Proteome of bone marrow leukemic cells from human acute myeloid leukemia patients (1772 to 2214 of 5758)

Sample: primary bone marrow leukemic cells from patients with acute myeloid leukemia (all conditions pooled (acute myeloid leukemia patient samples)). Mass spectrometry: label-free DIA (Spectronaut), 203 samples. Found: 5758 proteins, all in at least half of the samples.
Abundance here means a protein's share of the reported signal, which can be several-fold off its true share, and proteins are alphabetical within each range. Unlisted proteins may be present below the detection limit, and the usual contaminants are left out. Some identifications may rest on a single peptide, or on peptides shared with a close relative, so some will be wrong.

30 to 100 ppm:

| gene | accession | name |
| --- | --- | --- |
| ABI1 | Q8IZP0 | Abl interactor 1 |
| ACAT2 | Q9BWD1 | Acetyl-CoA acetyltransferase, cytosolic |
| ACBD3 | Q9H3P7 | Golgi resident protein GCP60 |
| ACO1 | P21399 | Cytoplasmic aconitate hydratase |
| ACOX1 | Q15067 | Peroxisomal acyl-coenzyme A oxidase 1 |
| ACSL3 | O95573 | Fatty acid CoA ligase Acsl3 |
| ACTR1A | P61163 | Alpha-centractin |
| ADA2 | Q9NZK5 | Adenosine deaminase 2 |
| ADGRE5 | P48960 | Adhesion G protein-coupled receptor E5 |
| ADNP | Q9H2P0 | Activity-dependent neuroprotector homeobox protein |
| ADRM1 | Q16186 | Proteasomal ubiquitin receptor ADRM1 |
| AFM | P43652 | Afamin |
| AGFG1 | P52594 | Arf-GAP domain and FG repeat-containing protein 1 |
| AGTRAP | Q6RW13 | Type-1 angiotensin II receptor-associated protein |
| AHSP | Q9NZD4 | Alpha-hemoglobin-stabilizing protein |
| ALDH3A2 | P51648 | Aldehyde dehydrogenase family 3 member A2 |
| ALDH3B1 | P43353 | Aldehyde dehydrogenase family 3 member B1 |
| AP3D1 | O14617 | AP-3 complex subunit delta-1 |
| APIP | Q96GX9 | Methylthioribulose-1-phosphate dehydratase |
| APOE | P02649 | Apolipoprotein E |
| ARF5 | P84085 | ADP-ribosylation factor 5 |
| ARID1A | O14497 | AT-rich interactive domain-containing protein 1A |
| ARID1B | Q8NFD5 | AT-rich interactive domain-containing protein 1B |
| ARMC10 | Q8N2F6 | Armadillo repeat-containing protein 10 |
| ARRB1 | P49407 | Beta-arrestin-1 |
| ARRB2 | P32121 | Beta-arrestin-2 |
| ATL2 | Q8NHH9 | Atlastin-2 |
| ATP13A1 | Q9HD20 | Endoplasmic reticulum transmembrane helix translocase |
| ATP2B4 | P23634 | Plasma membrane calcium-transporting ATPase 4 |
| ATP6V1C1 | P21283 | V-type proton ATPase subunit C 1 |
| ATXN2L | Q8WWM7 | Ataxin-2-like protein |
| AUP1 | Q9Y679 | Lipid droplet-regulating VLDL assembly factor AUP1 |
| BAG6 | P46379 | Large proline-rich protein BAG6 |
| BCAS2 | O75934 | Pre-mRNA-splicing factor SPF27 |
| BCAT2 | O15382 | Branched-chain-amino-acid aminotransferase, mitochondrial |
| BCCIP | Q9P287 | BRCA2 and CDKN1A-interacting protein |
| BCL2L13 | Q9BXK5 | Bcl-2-like protein 13 |
| BOP1 | Q14137 | Ribosome biogenesis protein BOP1 |
| BST2 | Q10589 | Bone marrow stromal antigen 2 |
| BTF3 | P20290 | Transcription factor BTF3 |
| BTK | Q06187 | Tyrosine-protein kinase BTK |
| BZW1 | Q7L1Q6 | eIF5-mimic protein 2 |
| C11orf54 | Q9H0W9 | Ester hydrolase C11orf54 |
| C4A/C4B | P0C0L4 | Complement C4-A |
| CAB39 | Q9Y376 | Calcium-binding protein 39 |
| CAD | P27708 | Multifunctional protein CAD |
| CAPRIN1 | Q14444 | Caprin-1 |
| CARM1 | Q86X55 | Histone-arginine methyltransferase CARM1 |
| CARS1 | P49589 | Cysteine--tRNA ligase, cytoplasmic |
| CBLL1 | Q75N03 | E3 ubiquitin-protein ligase Hakai |
| CCDC124 | Q96CT7 | Coiled-coil domain-containing protein 124 |
| CCNK | O75909 | Cyclin-K |
| CD14 | P08571 | Monocyte differentiation antigen CD14 |
| CD2AP | Q9Y5K6 | CD2-associated protein |
| CD33 | P20138 | Myeloid cell surface antigen CD33 |
| CD38 | P28907 | ADP-ribosyl cyclase/cyclic ADP-ribose hydrolase 1 |
| CD46 | P15529 | Membrane cofactor protein |
| CD59 | P13987 | CD59 glycoprotein |
| CD82 | P27701 | CD82 antigen |
| CD84 | Q9UIB8 | SLAM family member 5 |
| CDK6 | Q00534 | Cyclin-dependent kinase 6 |
| CDKN2AIP | Q9NXV6 | CDKN2A-interacting protein |
| CEBPB | P17676 | CCAAT/enhancer-binding protein beta |
| CEBPZ | Q03701 | CCAAT/enhancer-binding protein zeta |
| CETN2 | P41208 | Centrin-2 |
| CGGBP1 | Q9UFW8 | CGG triplet repeat-binding protein 1 |
| CHCHD1 | Q96BP2 | Small ribosomal subunit protein mS37 |
| CHCHD4 | Q8N4Q1 | Mitochondrial intermembrane space import and assembly protein 40 |
| CIAO1 | O76071 | Probable cytosolic iron-sulfur protein assembly protein CIAO1 |
| CLIC4 | Q9Y696 | Chloride intracellular channel protein 4 |
| CLPB | Q9H078 | Mitochondrial disaggregase |
| CLTB | P09497 | Clathrin light chain B |
| CNOT1 | A5YKK6 | CCR4-NOT transcription complex subunit 1 |
| COASY | Q13057 | Bifunctional coenzyme A synthase |
| COPS2 | P61201 | COP9 signalosome complex subunit 2 |
| COPS5 | Q92905 | COP9 signalosome complex subunit 5 |
| COPS8 | Q99627 | COP9 signalosome complex subunit 8 |
| COQ9 | O75208 | Ubiquinone biosynthesis protein COQ9, mitochondrial |
| COX7A2L | O14548 | Cytochrome c oxidase subunit 7A2-like, mitochondrial |
| CRYZ | Q08257 | Quinone oxidoreductase |
| CSTF1 | Q05048 | Cleavage stimulation factor subunit 1 |
| CSTF3 | Q12996 | Cleavage stimulation factor subunit 3 |
| CTPS1 | P17812 | CTP synthase 1 |
| CUL4B | Q13620 | Cullin-4B |
| CWF19L1 | Q69YN2 | CWF19-like protein 1 |
| CZIB | Q9NWV4 | CXXC motif containing zinc binding protein |
| DBT | P11182 | Lipoamide acyltransferase component of branched-chain alpha-keto acid dehydrogenase complex, mitochondrial |
| DCTN3 | O75935 | Dynactin subunit 3 |
| DDI2 | Q5TDH0 | Protein DDI1 homolog 2 |
| DDRGK1 | Q96HY6 | DDRGK domain-containing protein 1 |
| DDX47 | Q9H0S4 | Probable ATP-dependent RNA helicase DDX47 |
| DEF6 | Q9H4E7 | Differentially expressed in FDCP 6 homolog |
| DERA | Q9Y315 | Deoxyribose-phosphate aldolase |
| DERPC | P0CG12 | Decreased expression in renal and prostate cancer protein |
| DFFA | O00273 | DNA fragmentation factor subunit alpha |
| DGKA | P23743 | Diacylglycerol kinase alpha |
| DHODH | Q02127 | Dihydroorotate dehydrogenase (quinone), mitochondrial |
| DHRS4 | Q9BTZ2 | Dehydrogenase/reductase SDR family member 4 |
| DIABLO | Q9NR28 | Diablo IAP-binding mitochondrial protein |
| DMAC1 | Q96GE9 | Distal membrane-arm assembly complex protein 1 |
| DNAJC11 | Q9NVH1 | DnaJ homolog subfamily C member 11 |
| DNAJC5 | Q9H3Z4 | DnaJ homolog subfamily C member 5 |
| DR1 | Q01658 | Protein Dr1 |
| DRAP1 | Q14919 | Dr1-associated corepressor |
| DRG1 | Q9Y295 | Developmentally-regulated GTP-binding protein 1 |
| DSTN | P60981 | Destrin |
| DUSP23 | Q9BVJ7 | Dual specificity protein phosphatase 23 |
| DYSF | O75923 | Dysferlin |
| EBNA1BP2 | Q99848 | Probable rRNA-processing protein EBP2 |
| EBP | Q15125 | 3-beta-hydroxysteroid-Delta(8),Delta(7)-isomerase |
| EIF2AK2 | P19525 | Interferon-induced, double-stranded RNA-activated protein kinase |
| EIF2B1 | Q14232 | Translation initiation factor eIF2B subunit alpha |
| EIF4G2 | P78344 | Eukaryotic translation initiation factor 4 gamma 2 |
| EIF5 | P55010 | Eukaryotic translation initiation factor 5 |
| EMC2 | Q15006 | ER membrane protein complex subunit 2 |
| EMC7 | Q9NPA0 | Endoplasmic reticulum membrane protein complex subunit 7 |
| EPB41 | P11171 | Protein 4.1 |
| EPDR1 | Q9UM22 | Mammalian ependymin-related protein 1 |
| ERAP2 | Q6P179 | Endoplasmic reticulum aminopeptidase 2 |
| ETF1 | P62495 | Eukaryotic peptide chain release factor subunit 1 |
| ETFDH | Q16134 | Electron transfer flavoprotein-ubiquinone oxidoreductase, mitochondrial |
| ETV6 | P41212 | Transcription factor ETV6 |
| EXOSC10 | Q01780 | Exosome complex component 10 |
| EXOSC4 | Q9NPD3 | Exosome complex component RRP41 |
| EXOSC6 | Q5RKV6 | Exosome complex component MTR3 |
| F5 | P12259 | Coagulation factor V |
| FAM136A | Q96C01 | Protein FAM136A |
| FANCD2 | Q9BXW9 | Fanconi anemia group D2 protein |
| FBP1 | P09467 | Fructose-1,6-bisphosphatase 1 |
| FDFT1 | P37268 | Squalene synthase |
| FDX1 | P10109 | Adrenodoxin, mitochondrial |
| FECH | P22830 | Ferrochelatase, mitochondrial |
| FGR | P09769 | Tyrosine-protein kinase Fgr |
| FIP1L1 | Q6UN15 | Pre-mRNA 3'-end-processing factor FIP1 |
| FNBP1 | Q96RU3 | Formin-binding protein 1 |
| FTSJ3 | Q8IY81 | pre-rRNA 2'-O-ribose RNA methyltransferase FTSJ3 |
| FUCA1 | P04066 | Tissue alpha-L-fucosidase |
| GABARAPL2 | P60520 | Gamma-aminobutyric acid receptor-associated protein-like 2 |
| GABPA | Q06546 | GA-binding protein alpha chain |
| GALNT1 | Q10472 | Polypeptide N-acetylgalactosaminyltransferase 1 |
| GATAD2A | Q86YP4 | Transcriptional repressor p66-alpha |
| GFUS | Q13630 | GDP-L-fucose synthase |
| GGCT | O75223 | Gamma-glutamylcyclotransferase |
| GIMAP1 | Q8WWP7 | GTPase IMAP family member 1 |
| GIT2 | Q14161 | ARF GTPase-activating protein GIT2 |
| GLB1 | P16278 | Beta-galactosidase |
| GLG1 | Q92896 | Golgi apparatus protein 1 |
| GMIP | Q9P107 | GEM-interacting protein |
| GMPPB | Q9Y5P6 | Mannose-1-phosphate guanylyltransferase catalytic subunit beta |
| GMPS | P49915 | GMP synthase [glutamine-hydrolyzing] |
| GNA13 | Q14344 | Guanine nucleotide-binding protein subunit alpha-13 |
| GNAS | Q5JWF2 | Guanine nucleotide-binding protein G(s) subunit alpha isoforms XLas |
| GNG2 | P59768 | Guanine nucleotide-binding protein G(I)/G(S)/G(O) subunit gamma-2 |
| GNG7 | O60262 | Guanine nucleotide-binding protein G(I)/G(S)/G(O) subunit gamma-7 |
| GP9 | P14770 | Platelet glycoprotein IX |
| GPALPP1 | Q8IXQ4 | GPALPP motifs-containing protein 1 |
| GPS1 | Q13098 | COP9 signalosome complex subunit 1 |
| GSDMD | P57764 | Gasdermin-D |
| GSS | P48637 | Glutathione synthetase |
| GSTM1 | P09488 | Glutathione S-transferase Mu 1 |
| GYPC | P04921 | Glycophorin-C |
| HAGH | Q16775 | Hydroxyacylglutathione hydrolase, mitochondrial |
| HCCS | P53701 | Holocytochrome c-type synthase |
| HDHD3 | Q9BSH5 | Haloacid dehalogenase-like hydrolase domain-containing protein 3 |
| HEBP2 | Q9Y5Z4 | Heme-binding protein 2 |
| HEMGN | Q9BXL5 | Hemogen |
| HLA-C | P10321 | HLA class I histocompatibility antigen, C alpha chain |
| HLA-F | P30511 | HLA class I histocompatibility antigen, alpha chain F |
| HMOX2 | P30519 | Heme oxygenase 2 |
| HTATSF1 | O43719 | 17S U2 SnRNP complex component HTATSF1 |
| HVCN1 | Q96D96 | Voltage-gated hydrogen channel 1 |
| HZGJ | Q86YQ0 | Dynein axonemal assembly factor 10 |
| IBA57 | Q5T440 | Iron-sulfur cluster assembly factor IBA57, mitochondrial |
| IDH3B | O43837 | Isocitrate dehydrogenase [NAD] subunit beta, mitochondrial |
| IDUA | P35475 | Alpha-L-iduronidase |
| IGKV3-20/IGKV3D-20 | P01619 | Immunoglobulin kappa variable 3-20 |
| IGLL5 | B9A064 | Immunoglobulin lambda-like polypeptide 5 |
| INTS3 | Q68E01 | Integrator complex subunit 3 |
| ITIH3 | Q06033 | Inter-alpha-trypsin inhibitor heavy chain H3 |
| IWS1 | Q96ST2 | Protein IWS1 homolog |
| KARS1 | Q15046 | Lysine--tRNA ligase |
| KCTD12 | Q96CX2 | BTB/POZ domain-containing protein KCTD12 |
| KIF5B | P33176 | Kinesin-1 heavy chain |
| KIT | P10721 | Mast/stem cell growth factor receptor Kit |
| KRAS | P01116 | GTPase KRas |
| LAMTOR4 | Q0VGL1 | Ragulator complex protein LAMTOR4 |
| LCLAT1 | Q6UWP7 | Lysocardiolipin acyltransferase 1 |
| LCN2 | P80188 | Neutrophil gelatinase-associated lipocalin |
| LGALS3 | P17931 | Galectin-3 |
| LHPP | Q9H008 | Phospholysine phosphohistidine inorganic pyrophosphate phosphatase |
| LIG3 | P49916 | DNA ligase 3 |
| LIMD2 | Q9BT23 | LIM domain-containing protein 2 |
| LIMS1 | P48059 | LIM and senescent cell antigen-like-containing domain protein 1 |
| LPCAT3 | Q6P1A2 | Lysophospholipid acyltransferase 5 |
| LPXN | O60711 | Leupaxin |
| LRBA | P50851 | Lipopolysaccharide-responsive and beige-like anchor protein |
| LSM14A | Q8ND56 | Protein LSM14 homolog A |
| LST1 | O00453 | Leukocyte-specific transcript 1 protein |
| LTC4S | Q16873 | Leukotriene C4 synthase |
| MAFG | O15525 | Transcription factor MafG |
| MAN1A1 | P33908 | Mannosyl-oligosaccharide 1,2-alpha-mannosidase IA |
| MAP2K1 | Q02750 | Dual specificity mitogen-activated protein kinase kinase 1 |
| MAP2K3 | P46734 | Dual specificity mitogen-activated protein kinase kinase 3 |
| MARCKS | P29966 | Myristoylated alanine-rich C-kinase substrate |
| MARS1 | P56192 | Methionine--tRNA ligase, cytoplasmic |
| MAX | P61244 | Protein max |
| MBP | P02686 | Myelin basic protein |
| MECP2 | P51608 | Methyl-CpG-binding protein 2 |
| METAP1 | P53582 | Methionine aminopeptidase 1 |
| MFAP1 | P55081 | Microfibrillar-associated protein 1 |
| MFN2 | O95140 | Mitofusin-2 |
| MFSD1 | Q9H3U5 | Lysosomal dipeptide transporter MFSD1 |
| MICAL1 | Q8TDZ2 | [F-actin]-monooxygenase MICAL1 |
| MMRN1 | Q13201 | Multimerin-1 |
| MPG | P29372 | DNA-3-methyladenine glycosylase |
| MPI | P34949 | Mannose-6-phosphate isomerase |
| MRE11 | P49959 | Double-strand break repair protein MRE11 |
| MRPL11 | Q9Y3B7 | Large ribosomal subunit protein uL11m |
| MRPL20 | Q9BYC9 | Large ribosomal subunit protein bL20m |
| MRPL23 | Q16540 | Large ribosomal subunit protein uL23m |
| MRPL34 | Q9BQ48 | Large ribosomal subunit protein bL34m |
| MRPL4 | Q9BYD3 | Large ribosomal subunit protein uL4m |
| MRPL40 | Q9NQ50 | Large ribosomal subunit protein mL40 |
| MRPL46 | Q9H2W6 | Large ribosomal subunit protein mL46 |
| MRPS2 | Q9Y399 | Small ribosomal subunit protein uS2m |
| MRPS26 | Q9BYN8 | Small ribosomal subunit protein mS26 |
| MRPS27 | Q92552 | Small ribosomal subunit protein mS27 |
| MRPS28 | Q9Y2Q9 | Small ribosomal subunit protein bS1m |
| MSH6 | P52701 | DNA mismatch repair protein Msh6 |
| MT-ND4 | P03905 | NADH-ubiquinone oxidoreductase chain 4 |
| MTAP | Q13126 | S-methyl-5'-thioadenosine phosphorylase |
| MTRES1 | Q9P0P8 | Mitochondrial transcription rescue factor 1 |
| MTREX | P42285 | Exosome RNA helicase MTR4 |
| MTX2 | O75431 | Metaxin-2 |
| MYL9 | P24844 | Myosin regulatory light polypeptide 9 |
| NAA15 | Q9BXJ9 | N-alpha-acetyltransferase 15, NatA auxiliary subunit |
| NAA50 | Q9GZZ1 | N-alpha-acetyltransferase 50 |
| NAAA | Q02083 | N-acylethanolamine-hydrolyzing acid amidase |
| NAE1 | Q13564 | NEDD8-activating enzyme E1 regulatory subunit |
| NAGA | P17050 | Alpha-N-acetylgalactosaminidase |
| NAXE | Q8NCW5 | NAD(P)H-hydrate epimerase |
| NCBP3 | Q53F19 | Nuclear cap-binding protein subunit 3 |
| NDRG1 | Q92597 | Protein NDRG1 |
| NDUFA12 | Q9UI09 | NADH dehydrogenase [ubiquinone] 1 alpha subcomplex subunit 12 |
| NDUFB3 | O43676 | NADH dehydrogenase [ubiquinone] 1 beta subcomplex subunit 3 |
| NDUFB5 | O43674 | NADH dehydrogenase [ubiquinone] 1 beta subcomplex subunit 5, mitochondrial |
| NDUFB7 | P17568 | NADH dehydrogenase [ubiquinone] 1 beta subcomplex subunit 7 |
| NDUFS8 | O00217 | NADH dehydrogenase [ubiquinone] iron-sulfur protein 8, mitochondrial |
| NFYC | Q13952 | Nuclear transcription factor Y subunit gamma |
| NIBAN1 | Q9BZQ8 | Protein Niban 1 |
| NIT1 | Q86X76 | Deaminated glutathione amidase |
| NOC4L | Q9BVI4 | Nucleolar complex protein 4 homolog |
| NOL6 | Q9H6R4 | Nucleolar protein 6 |
| NOL7 | Q9UMY1 | U3 small nucleolar RNA-associated protein NOL7 |
| NOL9 | Q5SY16 | Polynucleotide 5'-hydroxyl-kinase NOL9 |
| NPM3 | O75607 | Nucleoplasmin-3 |
| NRAS | P01111 | GTPase NRas |
| NT5C | Q8TCD5 | 5'(3')-deoxyribonucleotidase, cytosolic type |
| NTPCR | Q9BSD7 | Cancer-related nucleoside-triphosphatase |
| NUDCD2 | Q8WVJ2 | NudC domain-containing protein 2 |
| NUDT4 | Q9NZJ9 | Diphosphoinositol polyphosphate phosphohydrolase 2 |
| NUP153 | P49790 | Nuclear pore complex protein Nup153 |
| NUP214 | P35658 | Nuclear pore complex protein Nup214 |
| NUP35 | Q8NFH5 | Nucleoporin NUP35 |
| NUP58 | Q9BVL2 | Nucleoporin p58/p45 |
| NUP88 | Q99567 | Nuclear pore complex protein Nup88 |
| OGFR | Q9NZT2 | Opioid growth factor receptor |
| OSBP | P22059 | Oxysterol-binding protein 1 |
| OXCT1 | P55809 | Succinyl-CoA:3-ketoacid coenzyme A transferase 1, mitochondrial |
| OXNAD1 | Q96HP4 | Oxidoreductase NAD-binding domain-containing protein 1 |
| PACSIN2 | Q9UNF0 | Protein kinase C and casein kinase substrate in neurons protein 2 |
| PADI4 | Q9UM07 | Protein-arginine deiminase type-4 |
| PAF1 | Q8N7H5 | RNA polymerase II-associated factor 1 homolog |
| PARVB | Q9HBI1 | Beta-parvin |
| PBDC1 | Q9BVG4 | Protein PBDC1 |
| PCF11 | O94913 | Pre-mRNA cleavage complex 2 protein Pcf11 |
| PCYOX1 | Q9UHG3 | Prenylcysteine oxidase 1 |
| PCYOX1L | Q8NBM8 | Prenylcysteine oxidase 1-like |
| PDCD11 | Q14690 | Protein RRP5 homolog |
| PDIA5 | Q14554 | Protein disulfide-isomerase A5 |
| PDPR | Q8NCN5 | Pyruvate dehydrogenase phosphatase regulatory subunit, mitochondrial |
| PDS5A | Q29RF7 | Sister chromatid cohesion protein PDS5 homolog A |
| PDXK | O00764 | Pyridoxal kinase |
| PELP1 | Q8IZL8 | Proline-, glutamic acid- and leucine-rich protein 1 |
| PFDN4 | Q9NQP4 | Prefoldin subunit 4 |
| PFDN5 | Q99471 | Prefoldin subunit 5 |
| PFDN6 | O15212 | Prefoldin subunit 6 |
| PFKP | Q01813 | ATP-dependent 6-phosphofructokinase, platelet type |
| PHF6 | Q8IWS0 | PHD finger protein 6 |
| PICALM | Q13492 | Phosphatidylinositol-binding clathrin assembly protein |
| PIK3CD | O00329 | Phosphatidylinositol 4,5-bisphosphate 3-kinase catalytic subunit delta isoform |
| PIN1 | Q13526 | Peptidyl-prolyl cis-trans isomerase NIMA-interacting 1 |
| PIN4 | Q9Y237 | Peptidyl-prolyl cis-trans isomerase NIMA-interacting 4 |
| PITPNB | P48739 | Phosphatidylinositol transfer protein beta isoform |
| PKN1 | Q16512 | Serine/threonine-protein kinase N1 |
| PLEKHO2 | Q8TD55 | Pleckstrin homology domain-containing family O member 2 |
| PLOD3 | O60568 | Multifunctional procollagen lysine hydroxylase and glycosyltransferase LH3 |
| PMPCA | Q10713 | Mitochondrial-processing peptidase subunit alpha |
| PMPCB | O75439 | Mitochondrial-processing peptidase subunit beta |
| PNPO | Q9NVS9 | Pyridoxine-5'-phosphate oxidase |
| POLG2 | Q9UHN1 | DNA polymerase subunit gamma-2 |
| POLR2E | P19388 | DNA-directed RNA polymerases I, II, and III subunit RPABC1 |
| POLR2H | P52434 | DNA-directed RNA polymerases I, II, and III subunit RPABC3 |
| POR | P16435 | NADPH--cytochrome P450 reductase |
| PPM1A | P35813 | Protein phosphatase 1A |
| PPME1 | Q9Y570 | Protein phosphatase methylesterase 1 |
| PPP1R8 | Q12972 | Nuclear inhibitor of protein phosphatase 1 |
| PPP3CA | Q08209 | Protein phosphatase 3 catalytic subunit alpha |
| PRAM1 | Q96QH2 | PML-RARA-regulated adapter molecule 1 |
| PRCP | P42785 | Lysosomal Pro-X carboxypeptidase |
| PRKAR2B | P31323 | cAMP-dependent protein kinase type II-beta regulatory subunit |
| PRMT1 | Q99873 | Protein arginine N-methyltransferase 1 |
| PRPF31 | Q8WWY3 | U4/U6 small nuclear ribonucleoprotein Prp31 |
| PRPF4 | O43172 | U4/U6 small nuclear ribonucleoprotein Prp4 |
| PRPF6 | O94906 | Pre-mRNA-processing factor 6 |
| PRPS2 | P11908 | Ribose-phosphate pyrophosphokinase 2 |
| PRRC1 | Q96M27 | Protein PRRC1 |
| PRX | Q9BXM0 | Periaxin |
| PSMC5 | P62195 | 26S proteasome regulatory subunit 8 |
| PSMD4 | P55036 | 26S proteasome non-ATPase regulatory subunit 4 |
| PSME3 | P61289 | Proteasome activator complex subunit 3 |
| PTPN1 | P18031 | Tyrosine-protein phosphatase non-receptor type 1 |
| PTPN11 | Q06124 | Tyrosine-protein phosphatase non-receptor type 11 |
| PTPN7 | P35236 | Tyrosine-protein phosphatase non-receptor type 7 |
| PTPRE | P23469 | Receptor-type tyrosine-protein phosphatase epsilon |
| PTPRJ | Q12913 | Receptor-type tyrosine-protein phosphatase eta |
| PYGB | P11216 | Glycogen phosphorylase, brain form |
| PYM1 | Q9BRP8 | Partner of Y14 and mago |
| RAB11FIP1 | Q6WKZ4 | Rab11 family-interacting protein 1 |
| RAB44 | Q7Z6P3 | Ras-related protein Rab-44 |
| RAB4B | P61018 | Ras-related protein Rab-4B |
| RAB8B | Q92930 | Ras-related protein Rab-8B |
| RABL6 | Q3YEC7 | Rab-like protein 6 |
| RAD21 | O60216 | Double-strand-break repair protein rad21 homolog |
| RASGRP2 | Q7LDG7 | RAS guanyl-releasing protein 2 |
| RBBP5 | Q15291 | Retinoblastoma-binding protein 5 |
| RBM12B | Q8IXT5 | RNA-binding protein 12B |
| RBM42 | Q9BTD8 | RNA-binding protein 42 |
| RBM5 | P52756 | RNA-binding protein 5 |
| RCOR1 | Q9UKL0 | REST corepressor 1 |
| REEP5 | Q00765 | Receptor expression-enhancing protein 5 |
| RER1 | O15258 | Protein RER1 |
| RFC2 | P35250 | Replication factor C subunit 2 |
| RFC4 | P35249 | Replication factor C subunit 4 |
| RFC5 | P40937 | Replication factor C subunit 5 |
| RGS19 | P49795 | Regulator of G-protein signaling 19 |
| RNASEH2B | Q5TBB1 | Ribonuclease H2 subunit B |
| RNF2 | Q99496 | E3 ubiquitin-protein ligase RING2 |
| RNF213 | Q63HN8 | E3 ubiquitin-protein ligase RNF213 |
| RNPS1 | Q15287 | RNA-binding protein with serine-rich domain 1 |
| RO60 | P10155 | RNA-binding protein RO60 |
| RPL37 | P61927 | Large ribosomal subunit protein eL37 |
| RPL37A | P61513 | Large ribosomal subunit protein eL43 |
| RRP1 | P56182 | Ribosomal RNA processing protein 1 homolog A |
| RUFY1 | Q96T51 | RUN and FYVE domain-containing protein 1 |
| RUNX1 | Q01196 | Runt-related transcription factor 1 |
| RUSF1 | Q96GQ5 | RUS family member 1 |
| SAP30BP | Q9UHR5 | SAP30-binding protein |
| SAR1B | Q9Y6B6 | Small COPII coat GTPase SAR1B |
| SCAMP1 | O15126 | Secretory carrier-associated membrane protein 1 |
| SCAMP3 | O14828 | Secretory carrier-associated membrane protein 3 |
| SCPEP1 | Q9HB40 | Retinoid-inducible serine carboxypeptidase |
| SEC16A | O15027 | Protein transport protein Sec16A |
| SEC23B | Q15437 | Protein transport protein Sec23B |
| SEC63 | Q9UGP8 | Translocation protein SEC63 homolog |
| SELPLG | Q14242 | P-selectin glycoprotein ligand 1 |
| SF3B4 | Q15427 | Splicing factor 3B subunit 4 |
| SFT2D2 | O95562 | Vesicle transport protein SFT2B |
| SGTA | O43765 | Small glutamine-rich tetratricopeptide repeat-containing protein alpha |
| SKAP2 | O75563 | Src kinase-associated phosphoprotein 2 |
| SKIC8 | Q9GZS3 | Superkiller complex protein 8 |
| SLC16A3 | O15427 | Monocarboxylate transporter 4 |
| SLC39A11 | Q8N1S5 | Zinc transporter ZIP11 |
| SLTM | Q9NWH9 | SAFB-like transcription modulator |
| SMC4 | Q9NTJ3 | Structural maintenance of chromosomes protein 4 |
| SMIM20 | Q8N5G0 | Small integral membrane protein 20 |
| SNTB1 | Q13884 | Beta-1-syntrophin |
| SNX1 | Q13596 | Sorting nexin-1 |
| SNX6 | Q9UNH7 | Sorting nexin-6 |
| SPART | Q8N0X7 | Spartin |
| SPI1 | P17947 | Transcription factor PU.1 |
| SRP19 | P09132 | Signal recognition particle 19 kDa protein |
| SRP68 | Q9UHB9 | Signal recognition particle subunit SRP68 |
| SRPRA | P08240 | Signal recognition particle receptor subunit alpha |
| SSBP2 | P81877 | Single-stranded DNA-binding protein 2 |
| STK4 | Q13043 | Serine/threonine-protein kinase 4 |
| STRAP | Q9Y3F4 | Serine-threonine kinase receptor-associated protein |
| STRN | O43815 | Striatin |
| STXBP2 | Q15833 | Syntaxin-binding protein 2 |
| SYK | P43405 | Tyrosine-protein kinase SYK |
| SYNE3 | Q6ZMZ3 | Nesprin-3 |
| TAF9/TAF9B | Q16594 | Transcription initiation factor TFIID subunit 9 |
| TAOK3 | Q9H2K8 | Serine/threonine-protein kinase TAO3 |
| TAP2 | Q03519 | Antigen peptide transporter 2 |
| TBC1D5 | Q92609 | TBC1 domain family member 5 |
| TCIRG1 | Q13488 | V-type proton ATPase 116 kDa subunit a 3 |
| TES | Q9UGI8 | Testin |
| TGOLN2 | O43493 | Trans-Golgi network integral membrane protein 2 |
| THOC1 | Q96FV9 | THO complex subunit 1 |
| THOC2 | Q8NI27 | THO complex subunit 2 |
| THOC6 | Q86W42 | THO complex subunit 6 |
| THUMPD1 | Q9NXG2 | THUMP domain-containing protein 1 |
| TIMM50 | Q3ZCQ8 | Mitochondrial import inner membrane translocase subunit TIM50 |
| TIMM8B | Q9Y5J9 | Mitochondrial import inner membrane translocase subunit Tim8 B |
| TM7SF3 | Q9NS93 | Transmembrane 7 superfamily member 3 |
| TM9SF3 | Q9HD45 | Transmembrane 9 superfamily member 3 |
| TMED1 | Q13445 | Transmembrane emp24 domain-containing protein 1 |
| TMED4 | Q7Z7H5 | Transmembrane emp24 domain-containing protein 4 |
| TMEM11 | P17152 | Transmembrane protein 11, mitochondrial |
| TMEM230 | Q96A57 | Transmembrane protein 230 |
| TMUB1 | Q9BVT8 | Transmembrane and ubiquitin-like domain-containing protein 1 |
| TNFAIP8L2 | Q6P589 | Tumor necrosis factor alpha-induced protein 8-like protein 2 |
| TOR4A | Q9NXH8 | Torsin-4A |
| TRAM1 | Q15629 | Translocating chain-associated membrane protein 1 |
| TREX1 | Q9NSU2 | Three-prime repair exonuclease 1 |
| TRMT112 | Q9UI30 | Multifunctional methyltransferase subunit TRM112-like protein |
| TSG101 | Q99816 | Tumor susceptibility gene 101 protein |
| TSNAX | Q99598 | Translin-associated protein X |
| TSSC4 | Q9Y5U2 | U5 small nuclear ribonucleoprotein TSSC4 |
| TUBB1 | Q9H4B7 | Tubulin beta-1 chain |
| TXNRD2 | Q9NNW7 | Thioredoxin reductase 2, mitochondrial |
| TYROBP | O43914 | TYRO protein tyrosine kinase-binding protein |
| UBA3 | Q8TBC4 | NEDD8-activating enzyme E1 catalytic subunit |
| UBLCP1 | Q8WVY7 | Ubiquitin-like domain-containing CTD phosphatase 1 |
| UCHL5 | Q9Y5K5 | Ubiquitin carboxyl-terminal hydrolase isozyme L5 |
| UFC1 | Q9Y3C8 | Ubiquitin-fold modifier-conjugating enzyme 1 |
| UFD1 | Q92890 | Ubiquitin recognition factor in ER-associated degradation protein 1 |
| VARS1 | P26640 | Valine--tRNA ligase |
| VPS26A | O75436 | Vacuolar protein sorting-associated protein 26A |
| VSIR | Q9H7M9 | V-type immunoglobulin domain-containing suppressor of T-cell activation |
| WASH3P/WASH2P | C4AMC7 | Putative WAS protein family homolog 3 |
| WASHC2A | Q641Q2 | WASH complex subunit 2A |
| WASHC5 | Q12768 | WASH complex subunit 5 |
| WBP2 | Q969T9 | WW domain-binding protein 2 |
| WDFY1 | Q8IWB7 | WD repeat and FYVE domain-containing protein 1 |
| WDR82 | Q6UXN9 | WD repeat-containing protein 82 |
| XRCC1 | P18887 | DNA repair protein XRCC1 |
| ZC3H15 | Q8WU90 | Zinc finger CCCH domain-containing protein 15 |
| ZC3H4 | Q9UPT8 | Zinc finger CCCH domain-containing protein 4 |
| ZFR | Q96KR1 | Zinc finger RNA-binding protein |
| ZMPSTE24 | O75844 | CAAX prenyl protease 1 homolog |
| ZNF326 | Q5BKZ1 | DBIRD complex subunit ZNF326 |
| ZNF512 | Q96ME7 | Zinc finger protein 512 |